Title: CRT, Calreticulin in Zea mays

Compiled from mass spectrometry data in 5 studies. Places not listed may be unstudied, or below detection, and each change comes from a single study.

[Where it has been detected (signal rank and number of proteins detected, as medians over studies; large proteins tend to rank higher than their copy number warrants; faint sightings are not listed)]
leaf: no. 180 of 1500 (1 study)
root (Zea mays with Herbaspirillum seropedicae): no. 150 of 1000 (1 study)
root: no. 240 of 1700 (2 studies, 230 to 260)

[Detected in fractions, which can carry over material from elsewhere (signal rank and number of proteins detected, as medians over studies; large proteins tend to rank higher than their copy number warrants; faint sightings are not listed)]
root apoplast, apoplastic fluid: no. 95 of 1200 (1 study)

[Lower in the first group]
roots of maize seedlings (var. Dekalb 7815) grown in CaCl2 solution | Herbaspirillum seropedicae HRC54 inoculation vs uninoculated | 1.7-fold (n=3)

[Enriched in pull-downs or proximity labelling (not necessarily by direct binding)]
anti-GFP pull-downs from chloroplasts isolated from maize anthers | GFP-ZmENR1 pull-down vs wild-type control pull-down | 8.6-fold (n=3)